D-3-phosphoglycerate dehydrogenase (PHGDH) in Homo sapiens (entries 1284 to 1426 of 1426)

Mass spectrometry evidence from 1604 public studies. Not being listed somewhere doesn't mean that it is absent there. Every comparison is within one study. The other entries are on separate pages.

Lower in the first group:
- differentiated human HepaRG hepatocyte-like cells; high-dose deoxynivalenol vs DMSO vehicle: 1.6-fold (n=4)
- human induced pluripotent stem cells undergoing hepatogenic differentiation; day 12 of hepatogenic differentiation vs day 0 undifferentiated: 1.9-fold (n=4)
- human induced pluripotent stem cells undergoing hepatogenic differentiation; day 20 of HC3X differentiation vs day 0 undifferentiated: 2.5-fold (n=4)
- human HFF-1 foreskin fibroblasts; HCMV infection (72 h) vs mock, in wild-type cells: 2.2-fold (n=4)
- human HL-60 acute myeloid leukemia cells; venetoclax-azacitidine resistant subline vs parental: 1.5-fold (n=4)
- human hTERT RPE-1 retinal pigment epithelial cells; ionizing radiation-induced senescence vs proliferating cells: 2.9-fold (n=4)
- proliferative early-passage human IMR90 lung fibroblasts; Inflachromene (5 days) vs untreated: 1.8-fold (n=3)
- induced hepatocytes differentiated from human iPSCs in culture vs human induced pluripotent stem cells; induced hepatocytes vs iPSCs, both control: 2-fold (n=5)
- human hiPSC-derived Ngn2-induced neurons vs human hiPSCs; Ngn2-induced neurons (18 days) vs hiPSCs: 4.9-fold (n=2)
- H9 human embryonic stem cells differentiating into induced neurons by NGN2 induction; day 4 vs day 0 of neuronal differentiation: 1.5-fold (n=2)
- H9 human embryonic stem cells differentiating into induced neurons by NGN2 induction; day 6 vs day 0 of neuronal differentiation: 1.7-fold (n=2)
- H9 human embryonic stem cells differentiating into induced neurons by NGN2 induction; day 8 vs day 0 of neuronal differentiation: 1.7-fold (n=2)
- H9 human embryonic stem cells differentiating into induced neurons by NGN2 induction; day 10 vs day 0 of neuronal differentiation: 1.8-fold (n=2)
- H9 human embryonic stem cells differentiating into induced neurons by NGN2 induction; day 12 vs day 0 of neuronal differentiation: 1.9-fold (n=2)
- human iPSC-derived NGN2-induced glial-free excitatory neurons (igNeurons) differentiated from iPSCs; 9 days of differentiation vs undifferentiated iPSCs: 3.8-fold (n=3)
- human iPSC-derived NGN2-induced glial-free excitatory neurons (igNeurons) differentiated from iPSCs; day 15 vs day 9 of differentiation: 1.8-fold (n=3)
- human iPSC-derived NGN2-induced glial-free excitatory neurons (igNeurons) differentiated from iPSCs; day 21 vs day 15 of differentiation: 1.8-fold (n=3)
- human iPSC-derived NGN2-induced glial-free excitatory neurons (igNeurons) differentiated from iPSCs; day 40 neurons vs undifferentiated iPSCs: 35-fold (n=3)
- infrarenal abdominal aorta tissue from human adults; aneurysm tissue without thrombus vs control aorta: 5.9-fold (n=5)
- human iPSC-derived endothelial cells vs human induced pluripotent stem cells; iPSC-derived endothelial cells (day 21) vs undifferentiated iPSCs: 2.4-fold (n=3)
- human KOLF2.1J iPSCs differentiated into neurons in culture; day 3 of neuronal differentiation vs undifferentiated iPSCs: 1.7-fold (n=5)
- human KOLF2.1J iPSCs differentiated into neurons in culture; day 7 of neuronal differentiation vs undifferentiated iPSCs: 2-fold (n=5)
- human KOLF2.1J iPSCs differentiated into neurons in culture; day 21 of neuronal differentiation vs undifferentiated iPSCs: 2-fold (n=5)
- human NGN3-inducible iPSC-derived neurons (NGN3m line) differentiated in culture; day 5 vs day 0 of doxycycline-induced NGN3 differentiation: 1.6-fold (n=3)
- human Ff-I01 iPSCs differentiated into hepatocyte-like cells in 2D culture; day 4 of differentiation vs day 0 iPSCs: 2-fold (n=2)
- human Ff-I01 iPSCs differentiated into hepatocyte-like cells in 2D culture; day 7 of differentiation vs day 0 iPSCs: 5.1-fold (n=3)
- human Ff-I01 iPSCs differentiated into hepatocyte-like cells in 2D culture; day 9 of differentiation vs day 0 iPSCs: 5.6-fold (n=3)
- human Ff-I01 iPSCs differentiated into hepatocyte-like cells in 2D culture; day 11 of differentiation vs day 0 iPSCs: 5.5-fold (n=3); this study has 3 more such comparisons
- human jejunal enteroids derived from adult stem cells; basal-out suspension culture vs Matrigel culture, both in differentiation medium for 6 days: 2.1-fold (n=4)
- human JeKo-1 mantle cell lymphoma cells with CRISPR activation; CTL019 CAR-T cells (3 days) vs no CAR-T cells, non-targeting control: 1.6-fold (n=3)
- human JMSU1 bladder cancer cells; erdafitinib-resistant vs parental: 1.5-fold (n=3)
- adjacent non-tumour kidney tissue from patients with chromophobe renal cell carcinoma; chromophobe renal cell carcinoma tumour vs adjacent healthy kidney tissue: 11-fold (n=10)
- left ventricular myocardial tissue of human adults; aortic valve stenosis vs mitral valve regurgitation: 1.9-fold (n=17)
- liver tissue from patients with hepatocellular carcinoma; hepatocellular carcinoma tumor vs adjacent non-tumor tissue: 6.5-fold (n=124)
- liver tissue of hepatocellular carcinoma patients; hepatocellular carcinoma tumor vs matched adjacent non-tumor tissue: 4.3-fold (n=8)
- formalin-fixed paraffin-embedded liver tissue from patients with hepatocellular carcinoma; lymphocyte-rich hepatocellular carcinoma vs adjacent normal tissue: 2.5-fold (n=13)
- immune cell-depleted cell pellets (tumor, hepatocyte and stromal cells) from liver tissue of patients with hepatocellular carcinoma; hepatocellular carcinoma tumor vs adjacent non-tumorous liver: 6.5-fold (n=29)
- RIPA-soluble protein fraction of human liver tissue; severe alcohol-related hepatitis vs healthy liver: 6.1-fold (n=11)
- RIPA-soluble protein fraction of human liver tissue; alcohol-related cirrhosis vs healthy liver: 2-fold (n=11)
- RIPA-soluble protein fraction of human liver tissue; severe alcohol-related hepatitis vs alcohol-related cirrhosis: 2.6-fold (n=12)
- RIPA-insoluble protein fraction of human liver tissue; severe alcohol-related hepatitis vs healthy liver: 12-fold (n=11)
- RIPA-insoluble protein fraction of human liver tissue; severe alcohol-related hepatitis vs alcohol-related cirrhosis: 4.5-fold (n=11)
- human LNCaP cells grown in charcoal-stripped serum medium; 10 nM R1881 vs ethanol vehicle: 2.1-fold (n=3)
- membrane proteins from human lung adenocarcinoma cell lines; CL1-5 cell line vs CL1-0 cell line: 6.4-fold (n=3)
- monocyte-derived myeloid cells from healthy human blood donors vs monocytes from healthy human blood donors; M1 macrophages vs monocytes: 5.8-fold (n=3)
- monocyte-derived myeloid cells from healthy human blood donors vs monocytes from healthy human blood donors; M2 macrophages vs monocytes: 5.3-fold (n=3)
- human MCF-7 breast cancer cells FACS-sorted from 3D spheroids; co-culture with neural progenitor cells vs spheroids alone: 1.4-fold (n=4)
- serum-free culture medium of human MDA-MB-231 breast cancer cells; palbociclib (7 days) vs DMSO: 1.6-fold (n=3)
- human MDA-MB-231 breast cancer cells vs human MCF-10A breast epithelial cells; MDA-MB-231 triple-negative breast cancer cells vs non-tumorigenic MCF-10A cells: 20-fold (n=9)
- human MDA-MB-231 triple-negative breast cancer cells; radioresistant vs parental (radiosensitive): 12-fold (n=3)
- mitochondria isolated from COX4I1-knockout human MOLM-13 leukemia cells; wild-type COX4I1 cDNA vs empty vector: 1.4-fold (n=3)
- monocyte-derived myeloid cells from healthy human blood donors; CAF-induced MDSC vs immature dendritic cells: 1.8-fold (n=3)
- neural progenitor cells differentiated from human induced pluripotent stem cells vs human induced pluripotent stem cells; neural progenitor cells vs pluripotent stem cells: 3.1-fold (n=6)
- human OE33 oesophageal adenocarcinoma cells; radioresistant OE33R vs parental radiosensitive OE33P: quantified only in radiosensitive parental (n=4)
- single human PC3 prostate cancer cells; cisplatin-induced drug-resistant cells vs parental: 1.8-fold (n=72)
- bioprinted 3D vascularized placenta barrier tissue models made from primary human trophoblasts and stroma cells; late-stage vs early-stage model: 1.9-fold (n=3)
- human prostate cancer cell line clones edited with CRISPR-Cas9; METTL1 knockout vs control: 1.5-fold (n=8)
- human induced pluripotent stem cell-derived retinal pigment epithelium monolayers; 48 h after enzymatic dissociation vs undissociated monolayer: 1.4-fold (n=3)
- human RPE1 cells arrested in G1 with palbociclib; enlarged cells vs contact-inhibited cells, both in palbociclib for 6 days: 1.5-fold (n=3)
- human SH-SY5Y neuroblastoma cells; differentiated vs undifferentiated, wild type: 1.7-fold (n=3)
- human SH-SY5Y neuroblastoma cells; retinoic acid in 10% FBS for 6 days vs undifferentiated: 1.7-fold (n=3)
- human SH-SY5Y neuroblastoma cells; retinoic acid then retinoic acid plus TPA in 10% FBS for 6 days vs undifferentiated: 1.6-fold (n=3)
- human SK-HEP-1 hepatocellular carcinoma cells; 3D culture vs 2D culture: 1.5-fold (n=4)
- full-thickness skin biopsies from leg wounds of healthy older adults; 2 days after wounding vs 1 day after wounding: 1.5-fold (n=14)
- full-thickness skin biopsies from leg wounds of healthy older adults; 7 days after wounding vs 1 day after wounding: 1.5-fold (n=14)
- skin tape strips from adults with moderate-to-severe atopic dermatitis, abrocitinib arm; abrocitinib 4 weeks vs before treatment, lesional skin: 1.6-fold (n=11)
- patient-derived SU-DIPGXIII diffuse midline glioma cells; FB23-2 (8 µM, 24 h) vs DMSO: 1.8-fold (n=3)
- human SUM159 breast cancer cells; MZ1-resistant vs parental: 7.3-fold (n=4)
- culture supernatant of human THP-1 cells; TNF plus cycloheximide (24 h) vs before treatment: 3.2-fold (n=4)
- PMA-differentiated human THP-1 macrophages vs human THP-1 cells; PMA-differentiated M0 macrophages vs undifferentiated THP-1 monocytes: 5.3-fold (n=3)
- human naive pluripotent stem cells differentiated in 2D culture toward trophectoderm; 2% DMSO vs N2B27 medium without DMSO: 1.6-fold
- tumour interstitial fluid from human skin tumour biopsies; squamous cell carcinoma vs basal cell carcinoma: 15-fold (n=7)
- human WaGa Merkel cell carcinoma cells; TA shRNA knockdown vs no knockdown, both with doxycycline for 9 days: 2.5-fold (n=3)
- human WI-38 fibroblast cells; aging vs control: 4-fold

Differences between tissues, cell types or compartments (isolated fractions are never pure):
- Homo sapiens; embryonal carcinoma cells vs foreskin fibroblasts: 2.7-fold higher (n=3)
- Homo sapiens; primary adipocytes vs stromal vascular fraction: 9.2-fold higher (n=7)
- Homo sapiens ascites; EV-rich SEC fraction vs bulk protein SEC fraction: 18-fold higher (n=12)
- Homo sapiens; blood outgrowth endothelial cells vs umbilical vein endothelial cells, both untreated: 2.2-fold lower (n=3)
- archival FFPE triple-negative breast cancer tissue, laser-microdissected cellular neighborhoods; immune-enriched vs tumor-enriched cellular neighborhood: 7.5-fold lower (n=4)
- Homo sapiens culture medium; CAF secretome vs colorectal cancer cell secretome: 1.4-fold higher (n=9)
- Homo sapiens cardiac progenitor cells extracellular vesicles; P2 subpopulation vs unfractionated bulk sEVs: 2.2-fold lower (n=4)
- small extracellular vesicles from human cardiac progenitor cell cultures, SEC-separated; P1 vs P2 subpopulation: 2.1-fold higher (n=4)
- small extracellular vesicles from human cardiac progenitor cell cultures, SEC-separated; P3 vs P2 subpopulation: 2.1-fold higher (n=4)
- FACS-sorted T cell populations from peripheral blood of healthy adult volunteers; MAIT cells vs non-MAIT CD3+ T cells: quantified only in CD3 T cells (n=3)
- FACS-sorted T cell populations from peripheral blood of healthy adult volunteers; MAIT cells vs non-MAIT CD8+ T cells: quantified only in CD8 T cells (n=3)
- Homo sapiens CD4+ T cells; membrane/organelle fraction vs cytosol, resting cells: 2.4-fold lower (n=3)
- cortical brain tissue of healthy adult humans; isolated cerebral vessels vs bulk cortical tissue: 5.2-fold lower (n=4)
- FACS-sorted cells from human cerebral organoids carrying a DCX-YFP reporter; DCX-YFP high vs DCX-YFP negative cells, time point 1: 1.8-fold lower (n=3)
- microdissected layers of human developing neocortex; cortical plate vs ventricular zone: 5-fold lower (n=4, technical repeats)
- Homo sapiens cultured cells; nucleus vs cytoplasm in mock-infected cells: 8.1-fold lower (n=4)
- formalin-fixed paraffin-embedded mid-gestation human fetal brain tissue (14-16 gestational weeks); dorsal subventricular zone vs cerebral cortex: 7.9-fold higher (n=6)
- Homo sapiens; embryonic stem cells vs foreskin fibroblasts: 2.9-fold higher (n=3)
- Homo sapiens; fibroblasts vs embryonic stem cells: 6.2-fold lower (n=3)
- laser-capture microdissected formalin-fixed lung tissue from humans; fibroblastic foci vs IPF alveoli: 3.5-fold higher (n=12)
- Homo sapiens; fibroblasts vs iPSCs: 1.9-fold lower (n=3)
- Homo sapiens; foreskin fibroblasts vs H9 embryonic stem cells: 2.2-fold lower (n=3)
- Homo sapiens; foreskin fibroblasts vs HS980 embryonic stem cells: 2.1-fold lower (n=3)
- Homo sapiens foreskin fibroblasts; nuclear vs cytoplasmic fraction, mock-infected: 5.2-fold lower (n=3)
- Homo sapiens; tumor cell regions vs cancer-associated fibroblast regions: 2.9-fold lower (n=3)
- FFPE IDH-wild-type glioblastoma tissue sections; red HAVOC partition vs bulk section: 1.5-fold lower (n=3)
- FFPE IDH-wild-type glioblastoma tissue sections; yellow vs red HAVOC partition: 1.5-fold higher (n=3)
- Homo sapiens; immortalized HCMEC/D3 cells vs primary HBMVEC: 2.1-fold lower (n=3)
- Homo sapiens; HCT116 vs HCT15 cells, both with BSA vehicle: 1.5-fold higher (n=6)
- Homo sapiens HEK293F cells; nuclear fraction vs cytoplasmic fraction: 11-fold lower (n=4)
- human HEK293T cells expressing cleavable epitope-tagged REEP5; microsomes vs cell lysate: 1.4-fold lower (n=3)
- human HEK293T cells expressing cleavable epitope-tagged SEC61b; microsomes vs cell lysate: 1.4-fold lower (n=3)
- Homo sapiens; HepG2 cells vs PH5CH hepatocytes: 3.7-fold higher (n=3)
- Homo sapiens; HLE cells vs PH5CH hepatocytes: 2.1-fold higher (n=3)
- Homo sapiens; HT-29 cells vs iPSCs: 6.3-fold lower (n=3)
- Homo sapiens; Huh-7 Lunet hepatoma cells vs HEK293 cells: 3.5-fold lower (n=4)
- Homo sapiens; HUVECs vs iPSCs: 170-fold lower (n=3)
- Homo sapiens; hiPS cells vs HEK293 cells, both carrying inducible KRAB-dCas9: 2.4-fold higher (n=3)
- Homo sapiens; KURAMOCHI vs OVSAHO cells: 2.5-fold lower (n=6)
- Homo sapiens; KURAMOCHI vs NIHOVCAR3 cells: 3-fold lower (n=6)
- Homo sapiens; KURAMOCHI vs CAOV3 cells: 3.6-fold lower (n=6)
- Homo sapiens; liver sinusoidal endothelial cells vs hepatocytes: 9.4-fold lower (n=3)
- Homo sapiens; low-density vs normal-density neutrophils, both from G-CSF-treated donors: 4.7-fold higher (n=6)
- laser-microdissected formalin-fixed paraffin-embedded lung sections from people with idiopathic pulmonary fibrosis; blood vessels vs alveoli: 2.4-fold higher (n=3)
- Homo sapiens; MCF-7 vs HEK293 cells: 9-fold lower (n=3)
- Homo sapiens; monocytes vs CD8+ T cells: 5.7-fold higher (n=4)
- human neural stem cells; nucleus vs whole cell input: 2.8-fold lower (n=4)
- human neural stem cells; nucleus vs cytosol: 3.6-fold lower (n=4)
- Homo sapiens; hSYN1::dTomato+ neurons vs SOX2::EGFP+ progenitors at day 40: 2.3-fold lower (n=3)
- Homo sapiens; hSYN1::dTomato+ neurons vs SOX2::EGFP+ progenitors at day 60: 2.2-fold lower (n=3)
- Homo sapiens; hSYN1::dTomato+ neurons vs SOX2::EGFP+ progenitors at day 90: 2.2-fold lower (n=3)
- Homo sapiens; hSYN1::dTomato+ neurons vs SOX2::EGFP+ progenitors at day 120: 2.1-fold lower (n=3)
- Homo sapiens; islets vs exocrine tissue, non-pregnant: 9.6-fold lower (n=6)
- Homo sapiens; RKO cells vs iPSCs: 5.2-fold lower (n=3)
- Homo sapiens cell surface; RS4;11 B-ALL cells vs EBV B lymphoblastoid cells: 2.5-fold higher (n=3)
- Homo sapiens; SCC-25 cells vs HSC-6 cells: 12-fold lower (n=3)
- formalin-fixed paraffin-embedded mid-gestation human fetal brain tissue (14-16 gestational weeks); spinal cord vs cerebral cortex: 2.7-fold higher (n=6)
- human SW480 colorectal cancer cells; small extracellular vesicles vs cell lysate: 2-fold higher (n=3)
- human SW480 colorectal cancer cells; large extracellular vesicles vs cell lysate: 2-fold higher (n=3)
- human SW480 colorectal cancer cells; small membrane-bound remnants vs cell lysate: 3.8-fold higher (n=3)
- human SW620 colorectal cancer cells; small membrane-bound remnants vs cell lysate: 1.8-fold higher (n=3)
- Homo sapiens; fibroblast-like synoviocytes vs mesenchymal stromal cells: 2.2-fold lower (n=5)
- Homo sapiens trophectoderm stem cells; extruded nanovesicles vs whole cell lysate: 8.2-fold lower (n=5)
- Homo sapiens; visceral vs subcutaneous adipose tissue: 5.3-fold higher (n=32)
- Homo sapiens; whole adipose tissue vs stromal vascular fraction: 5-fold higher (n=7)
- Homo sapiens white matter; purified myelin vs white matter homogenate: 2.8-fold lower (n=2)
- laser-microdissected formalin-fixed post-mortem human brain tissue; white matter vs cortex in control brain: 4.3-fold higher (n=3)

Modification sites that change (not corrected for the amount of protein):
- K58 ubiquitylation (GlyGly on lysine) (O43175): left atrial appendage tissue of patients undergoing cardiac valve surgery; atrial fibrillation vs sinus rhythm: 2.1-fold lower (n=3)
- T78 phosphorylation (O43175): human RPE-1 retinal pigment epithelial cells; DYRK1A(WT)-SFB overexpression vs parental: 1.5-fold higher (n=4)